flgE (Flagellar hook protein FlgE) in Clostridioides difficile

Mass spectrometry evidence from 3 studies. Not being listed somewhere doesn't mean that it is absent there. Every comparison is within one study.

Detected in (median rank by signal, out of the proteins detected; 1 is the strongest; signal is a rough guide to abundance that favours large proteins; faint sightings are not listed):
• cultured cells | no. 440 of 1600 (3 studies, 320 to 610)
• cultured cells (Clostridioides difficile with Agathobacter rectalis) | no. 1100 of 1700 (1 study)

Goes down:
• Clostridioides difficile 630 grown anaerobically in mGAM medium; co-culture with Agathobacter rectalis vs mono-culture: 2.5-fold (n=4)